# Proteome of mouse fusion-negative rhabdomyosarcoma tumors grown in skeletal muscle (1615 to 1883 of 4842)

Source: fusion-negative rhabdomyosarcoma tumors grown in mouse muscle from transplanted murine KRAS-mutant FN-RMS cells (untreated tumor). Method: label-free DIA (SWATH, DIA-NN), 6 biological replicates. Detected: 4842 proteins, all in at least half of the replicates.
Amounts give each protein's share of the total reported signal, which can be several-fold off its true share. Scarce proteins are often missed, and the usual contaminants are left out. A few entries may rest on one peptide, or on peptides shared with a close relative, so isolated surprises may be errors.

Huwe1 (E3 ubiquitin-protein ligase HUWE1): 0.011%; Vkorc1 (Vitamin K epoxide reductase complex subunit 1): 0.011%; Nqo2 (Ribosyldihydronicotinamide dehydrogenase [quinone]): 0.011%; Ngp (Neutrophilic granule protein): 0.011%; Gusb (Beta-glucuronidase): 0.011%; Wbp11 (WW domain-binding protein 11): 0.011%; Igkc (Immunoglobulin kappa constant): 0.011%; Vps4b (Vacuolar protein sorting-associated protein 4B): 0.011%; Znf638 (Zinc finger protein 638): 0.011%; Polr2e (DNA-directed RNA polymerases I, II, and III subunit RPABC1): 0.011%; Ubqln2 (Ubiquilin-2): 0.011%; Crkl (Crk-like protein): 0.011%; Acsl4 (Long-chain-fatty-acid--CoA ligase 4): 0.011%; Msh2 (DNA mismatch repair protein Msh2): 0.011%; Glb1 (Beta-galactosidase): 0.011%; Ube2r2 (Ubiquitin-conjugating enzyme E2 R2): 0.011%.
Clpp (ATP-dependent Clp protease proteolytic subunit, mitochondrial): 0.011%; Praf2 (PRA1 family protein 2): 0.011%; Ppp1r18 (Phostensin): 0.011%; Eif1a (Eukaryotic translation initiation factor 1A): 0.011%; Galns (N-acetylgalactosamine-6-sulfatase): 0.011%; Ythdf3 (YTH domain-containing family protein 3): 0.011%; Ltf (Lactotransferrin): 0.011%; Actl6a (Actin-like protein 6A): 0.011%; Memo1 (Protein MEMO1): 0.011%; Utp20 (Small subunit processome component 20 homolog): 0.011%; Cep170 (Centrosomal protein of 170 kDa): 0.011%; Apoh (Beta-2-glycoprotein 1): 0.011%; Srsf4 (Serine/arginine-rich splicing factor 4): 0.011%; Dnm1l (Dynamin-1-like protein): 0.011%; Xrcc5 (X-ray repair cross-complementing protein 5): 0.011%; Gbp10 (Guanylate-binding protein 10): 0.011%.
Foxk1 (Forkhead box protein K1): 0.011%; Rnpep (Aminopeptidase B): 0.011%; Rpa1 (Replication protein A 70 kDa DNA-binding subunit): 0.011%; Ncln (BOS complex subunit NCLN): 0.011%; Mtch1 (Mitochondrial carrier homolog 1): 0.011%; Stk24 (Serine/threonine-protein kinase 24): 0.011%; Mgst3 (Glutathione S-transferase 3, mitochondrial): 0.011%; Rcor1 (REST corepressor 1): 0.011%; Cp (Ceruloplasmin): 0.011%; Lonp1 (Lon protease homolog, mitochondrial): 0.011%; Pnpo (Pyridoxine-5'-phosphate oxidase): 0.011%; Araf (Serine/threonine-protein kinase A-Raf): 0.011%; Trip12 (E3 ubiquitin-protein ligase TRIP12): 0.011%; Sfxn1 (Sideroflexin-1): 0.011%; Gna11 (Guanine nucleotide-binding protein subunit alpha-11): 0.011%; Niban2 (Protein Niban 2): 0.011%.
Cmtm3 (CKLF-like MARVEL transmembrane domain-containing protein 3): 0.011%; Cops6 (COP9 signalosome complex subunit 6): 0.011%; Cnih4 (Protein cornichon homolog 4): 0.011%; Irgm1 (Immunity-related GTPase family M protein 1): 0.011%; Pmm2 (Phosphomannomutase 2): 0.011%; Gpx4 (Phospholipid hydroperoxide glutathione peroxidase GPX4): 0.011%; Ttc39b (Tetratricopeptide repeat protein 39B): 0.011%; Col18a1 (Collagen alpha-1(XVIII) chain): 0.011%; Tmem43 (Transmembrane protein 43): 0.011%; Ndufs8 (NADH dehydrogenase [ubiquinone] iron-sulfur protein 8, mitochondrial): 0.011%; Eci1 (Enoyl-CoA delta isomerase 1, mitochondrial): 0.011%; Ints6 (Integrator complex subunit 6): 0.011%; Dctn1 (Dynactin subunit 1): 0.011%; Pak1ip1 (p21-activated protein kinase-interacting protein 1): 0.011%; Ndufa6 (NADH dehydrogenase [ubiquinone] 1 alpha subcomplex subunit 6): 0.011%; Gmppb (Mannose-1-phosphate guanylyltransferase catalytic subunit beta): 0.011%.
Nip7 (60S ribosome subunit biogenesis protein NIP7 homolog): 0.011%; Slc25a20 (Mitochondrial carnitine/acylcarnitine carrier protein): 0.011%; Xrcc1 (DNA repair protein XRCC1): 0.011%; Pfkm (ATP-dependent 6-phosphofructokinase, muscle type): 0.011%; Sugt1 (Protein SGT1 homolog): 0.011%; Ubr5 (E3 ubiquitin-protein ligase UBR5): 0.011%; Npm3 (Nucleoplasmin-3): 0.011%; C1qb (Complement C1q subcomponent subunit B): 0.011%; Trnt1 (CCA tRNA nucleotidyltransferase 1, mitochondrial): 0.011%; Oxsr1 (Serine/threonine-protein kinase OSR1): 0.011%; Rabep2 (Rab GTPase-binding effector protein 2): 0.011%; Stmn2 (Stathmin-2): 0.011%; Nudt5 (ADP-sugar pyrophosphatase): 0.011%; Uba3 (NEDD8-activating enzyme E1 catalytic subunit): 0.011%; Polr1c (DNA-directed RNA polymerases I and III subunit RPAC1): 0.011%; Nup35 (Nucleoporin NUP35): 0.011%.
Snrpb2 (U2 small nuclear ribonucleoprotein B''): 0.011%; Nop2 (28S rRNA (cytosine-C(5))-methyltransferase): 0.011%; Sacm1l (Phosphatidylinositol-3-phosphatase SAC1): 0.011%; Dctn5 (Dynactin subunit 5): 0.011%; Ssbp1 (Single-stranded DNA-binding protein, mitochondrial): 0.011%; Tbcb (Tubulin-folding cofactor B): 0.01%; Gfpt1 (Glutamine--fructose-6-phosphate aminotransferase [isomerizing] 1): 0.01%; Thoc5 (THO complex subunit 5 homolog): 0.01%; Sh3glb2 (Endophilin-B2): 0.01%; Cavin2 (Caveolae-associated protein 2): 0.01%; Pdxdc1 (Pyridoxal-dependent decarboxylase domain-containing protein 1): 0.01%; Apobec3 (DNA dC->dU-editing enzyme APOBEC-3): 0.01%; Aifm1 (Apoptosis-inducing factor 1, mitochondrial): 0.01%; Pmpca (Mitochondrial-processing peptidase subunit alpha): 0.01%; Cbx3 (Chromobox protein homolog 3): 0.01%; Exosc2 (Exosome complex component RRP4): 0.01%.
Ifit3b (Interferon-induced protein with tetratricopeptide repeats 3B): 0.01%; Serpinb1a (Leukocyte elastase inhibitor A): 0.01%; Pld4 (5'-3' exonuclease PLD4): 0.01%; Tmed7 (Transmembrane p24 trafficking protein 7): 0.01%; Aimp2 (Aminoacyl tRNA synthase complex-interacting multifunctional protein 2): 0.01%; Gmppa (Mannose-1-phosphate guanylyltransferase regulatory subunit alpha): 0.01%; Galk2 (N-acetylgalactosamine kinase): 0.01%; Trappc11 (Trafficking protein particle complex subunit 11): 0.01%; Rmdn3 (Regulator of microtubule dynamics protein 3): 0.01%; Peak1 (Inactive tyrosine-protein kinase PEAK1): 0.01%; Cpq (Carboxypeptidase Q): 0.01%; Bcat1 (Branched-chain-amino-acid aminotransferase, cytosolic): 0.01%; Dnajc13 (DnaJ heat shock protein family (Hsp40) member C13): 0.01%; Ndufs3 (NADH dehydrogenase [ubiquinone] iron-sulfur protein 3, mitochondrial): 0.01%; Champ1 (Chromosome alignment-maintaining phosphoprotein 1): 0.01%; Hmbs (Porphobilinogen deaminase): 0.01%.
Skic8 (Superkiller complex protein 8): 0.01%; Ppp1r7 (Protein phosphatase 1 regulatory subunit 7): 0.01%; Pla2g7 (Platelet-activating factor acetylhydrolase): 0.01%; Zw10 (Centromere/kinetochore protein zw10 homolog): 0.01%; Crk (Adapter molecule crk): 0.01%; Samm50 (Sorting and assembly machinery component 50 homolog): 0.01%; Pitpnb (Phosphatidylinositol transfer protein beta isoform): 0.01%; Selenot (Thioredoxin reductase-like selenoprotein T): 0.01%; Nfix (Nuclear factor 1 X-type): 0.01%; Lig1 (DNA ligase 1): 0.01%; Timm29 (Mitochondrial import inner membrane translocase subunit Tim29): 0.01%; Dtymk (Thymidylate kinase): 0.01%; Pus10 (tRNA pseudouridine synthase Pus10): 0.01%; Anpep (Aminopeptidase N): 0.01%; Ltbp1 (Latent-transforming growth factor beta-binding protein 1): 0.01%; Mesd (LRP chaperone MESD): 0.01%.
Cpsf1 (Cleavage and polyadenylation specificity factor subunit 1): 0.01%; Cpsf2 (Cleavage and polyadenylation specificity factor subunit 2): 0.01%; Tial1 (Nucleolysin TIAR): 0.01%; Cdk6 (Cyclin-dependent kinase 6): 0.01%; Pcnp (PEST proteolytic signal-containing nuclear protein): 0.01%; Gtf3c5 (General transcription factor 3C polypeptide 5): 0.01%; Oas3 (2'-5'-oligoadenylate synthase 3): 0.01%; Nudt3 (Diphosphoinositol polyphosphate phosphohydrolase 1): 0.01%; Capn1 (Calpain-1 catalytic subunit): 0.01%; Cherp (Calcium homeostasis endoplasmic reticulum protein): 0.01%; Uso1 (General vesicular transport factor p115): 0.01%; Ndufb4 (NADH dehydrogenase [ubiquinone] 1 beta subcomplex subunit 4): 0.01%; H1-0 (Histone H1.0): 0.01%; Lrrfip1 (Leucine-rich repeat flightless-interacting protein 1): 0.01%; Igtp (Immunity-related GTPase family M protein 3): 0.01%; Ncstn (Nicastrin): 0.01%.
Fam162a (Protein FAM162A): 0.01%; Ndufa10 (NADH dehydrogenase [ubiquinone] 1 alpha subcomplex subunit 10, mitochondrial): 0.01%; Romo1 (Reactive oxygen species modulator 1): 0.01%; Polb (DNA polymerase beta): 0.01%; Nup160 (Nuclear pore complex protein Nup160): 0.01%; Ttll12 (Tubulin--tyrosine ligase-like protein 12): 0.01%; Mtco1 (Cytochrome c oxidase subunit 1): 0.01%; Rab22a (Ras-related protein Rab-22A): 0.01%; Srsf10 (Serine/arginine-rich splicing factor 10): 0.01%; Hp (Haptoglobin): 0.01%; Polr2h (DNA-directed RNA polymerases I, II, and III subunit RPABC3): 0.01%; Pdlim7 (PDZ and LIM domain protein 7): 0.01%; Dhx38 (RNA helicase): 0.01%; Adpgk (ADP-dependent glucokinase): 0.01%; Mat2b (Methionine adenosyltransferase 2 subunit beta): 0.01%; Nufip2 (FMR1-interacting protein NUFIP2): 0.01%.
Ndufa2 (NADH dehydrogenase [ubiquinone] 1 alpha subcomplex subunit 2): 0.01%; Slc30a7 (Zinc transporter 7): 0.01%; Tiprl (TIP41-like protein): 0.01%; Ddx27 (Probable ATP-dependent RNA helicase DDX27): 0.01%; Tns3 (Tensin-3): 0.01%; Wipi2 (WD repeat domain phosphoinositide-interacting protein 2): 0.01%; Purb (Transcriptional regulator protein Pur-beta): 0.0099%; Slc2a1 (Solute carrier family 2, facilitated glucose transporter member 1): 0.0099%; Ppih (Peptidyl-prolyl cis-trans isomerase H): 0.0099%; Fkbp8 (Peptidyl-prolyl cis-trans isomerase FKBP8): 0.0099%; Ociad1 (OCIA domain-containing protein 1): 0.0099%; Nudt9 (ADP-ribose pyrophosphatase, mitochondrial): 0.0099%; Nucb1 (Nucleobindin-1): 0.0099%; Pmpcb (Mitochondrial-processing peptidase subunit beta): 0.0099%; Prpsap1 (Phosphoribosyl pyrophosphate synthase-associated protein 1): 0.0099%; Ppt1 (Palmitoyl-protein thioesterase 1): 0.0099%.
Mob1b/Mob1a (MOB kinase activator 1B): 0.0099%; Phax (Phosphorylated adapter RNA export protein): 0.0099%; Kif11 (Kinesin-like protein KIF11): 0.0099%; Dkc1 (H/ACA ribonucleoprotein complex subunit DKC1): 0.0099%; Srp68 (Signal recognition particle subunit SRP68): 0.0099%; Arglu1 (Arginine and glutamate-rich protein 1): 0.0098%; Ndufs6 (NADH dehydrogenase [ubiquinone] iron-sulfur protein 6, mitochondrial): 0.0098%; Ufc1 (Ubiquitin-fold modifier-conjugating enzyme 1): 0.0098%; Edc4 (Enhancer of mRNA-decapping protein 4): 0.0098%; Txlna (Alpha-taxilin): 0.0098%; Rexo2 (Oligoribonuclease, mitochondrial): 0.0098%; Ptpn1 (Tyrosine-protein phosphatase non-receptor type 1): 0.0098%; Itgb2 (Integrin beta-2): 0.0098%; Rbms2 (RNA-binding motif, single-stranded-interacting protein 2): 0.0098%; Hip1 (Huntingtin-interacting protein 1): 0.0098%; Pml (Protein PML): 0.0098%.
Dync1li2 (Cytoplasmic dynein 1 light intermediate chain 2): 0.0098%; Stam (Signal transducing adapter molecule 1): 0.0098%; Abcf2 (ATP-binding cassette sub-family F member 2): 0.0098%; Itpr3 (Inositol 1,4,5-trisphosphate-gated calcium channel ITPR3): 0.0098%; Pus7 (Pseudouridylate synthase 7 homolog): 0.0097%; Ubtf (Nucleolar transcription factor 1): 0.0097%; Rcn2 (Reticulocalbin-2): 0.0097%; Ipo9 (Importin-9): 0.0097%; Atad1 (Outer mitochondrial transmembrane helix translocase): 0.0097%; Bag5 (BAG family molecular chaperone regulator 5): 0.0097%; Pdcd10 (Programmed cell death protein 10): 0.0097%; Adam10 (Disintegrin and metalloproteinase domain-containing protein 10): 0.0097%; Stx12 (Syntaxin-12): 0.0097%; Cstf2 (Cleavage stimulation factor subunit 2): 0.0097%; Plscr1 (Phospholipid scramblase 1): 0.0097%; Nup98 (Nuclear pore complex protein Nup98-Nup96): 0.0097%.
Bin1 (Myc box-dependent-interacting protein 1): 0.0097%; Gsdmd (Gasdermin-D): 0.0097%; Cfb (Complement factor B): 0.0097%; Eml2 (Echinoderm microtubule-associated protein-like 2): 0.0096%; Fhl3 (Four and a half LIM domains protein 3): 0.0096%; Gbp3 (Guanylate-binding protein 3): 0.0096%; Carhsp1 (Calcium-regulated heat stable protein 1): 0.0096%; Ndufb5 (NADH dehydrogenase [ubiquinone] 1 beta subcomplex subunit 5, mitochondrial): 0.0096%; Pgp (Glycerol-3-phosphate phosphatase): 0.0096%; Ncam1 (Neural cell adhesion molecule 1): 0.0096%; Nipsnap2 (Protein NipSnap homolog 2): 0.0096%; Bop1 (Ribosome biogenesis protein BOP1): 0.0096%; Kdm1a (Lysine-specific histone demethylase 1A): 0.0096%; RO60 (RNA-binding protein Ro60): 0.0096%; Utp14a (U3 small nucleolar RNA-associated protein 14 homolog A): 0.0096%; Gamt (Guanidinoacetate N-methyltransferase): 0.0096%.
Prpf4 (U4/U6 small nuclear ribonucleoprotein Prp4): 0.0095%; Ap3d1 (AP-3 complex subunit delta-1): 0.0095%; Pdk3 ([Pyruvate dehydrogenase (acetyl-transferring)] kinase isozyme 3, mitochondrial): 0.0095%; Drg1 (Developmentally-regulated GTP-binding protein 1): 0.0095%; Nt5c (5'(3')-deoxyribonucleotidase, cytosolic type): 0.0095%; Supt5h (Transcription elongation factor SPT5): 0.0095%; Ndufa8 (NADH dehydrogenase [ubiquinone] 1 alpha subcomplex subunit 8): 0.0095%; Phf5a (PHD finger-like domain-containing protein 5A): 0.0095%; Thoc1 (THO complex subunit 1): 0.0095%; Cope (Coatomer subunit epsilon): 0.0095%; Uqcrb (Cytochrome b-c1 complex subunit 7): 0.0095%; Metap1 (Methionine aminopeptidase 1): 0.0095%; Map2k3 (Dual specificity mitogen-activated protein kinase kinase 3): 0.0095%; Ctsl (Procathepsin L): 0.0095%; Prrx1 (Paired mesoderm homeobox protein 1): 0.0095%; Ptgis (Prostacyclin synthase): 0.0095%.
Cog6 (Conserved oligomeric Golgi complex subunit 6): 0.0095%; Cacna2d1 (Voltage-dependent calcium channel subunit alpha-2/delta-1): 0.0094%; Man2b1 (Lysosomal alpha-mannosidase): 0.0094%; Mob4 (MOB-like protein phocein): 0.0094%; Cyba (Cytochrome b-245 light chain): 0.0094%; Ndufb10 (NADH dehydrogenase [ubiquinone] 1 beta subcomplex subunit 10): 0.0094%; Spag9 (C-Jun-amino-terminal kinase-interacting protein 4): 0.0094%; Taf15 (TAF15 RNA polymerase II, TATA box binding protein (TBP)-associated factor): 0.0094%; Skic3 (Superkiller complex protein 3): 0.0094%; Dis3 (Exosome complex exonuclease RRP44): 0.0094%; Tmem161a (Transmembrane protein 161A): 0.0094%; Gak (Cyclin-G-associated kinase): 0.0094%; Sdhd (Succinate dehydrogenase [ubiquinone] cytochrome b small subunit, mitochondrial): 0.0094%; Bola1 (BolA-like protein 1): 0.0094%; Lypla1 (Acyl-protein thioesterase 1): 0.0094%; Efl1 (Elongation factor-like GTPase 1): 0.0094%.
Prkcd (Protein kinase C delta type): 0.0094%; Metap2 (Methionine aminopeptidase 2): 0.0093%; Plod1 (Procollagen-lysine,2-oxoglutarate 5-dioxygenase 1): 0.0093%; Trir (Telomerase RNA component interacting RNase): 0.0093%; Palld (Palladin): 0.0093%; Pus1 (Pseudouridylate synthase 1 homolog): 0.0093%; Pqbp1 (Polyglutamine-binding protein 1): 0.0093%; Tsg101 (Tumor susceptibility gene 101 protein): 0.0093%; Dcaf8 (DDB1- and CUL4-associated factor 8): 0.0093%; Safb (Scaffold attachment factor B1): 0.0093%; Pdxk (Pyridoxal kinase): 0.0093%; Mms19 (MMS19 nucleotide excision repair protein homolog): 0.0093%; Cybc1 (Cytochrome b-245 chaperone 1): 0.0093%.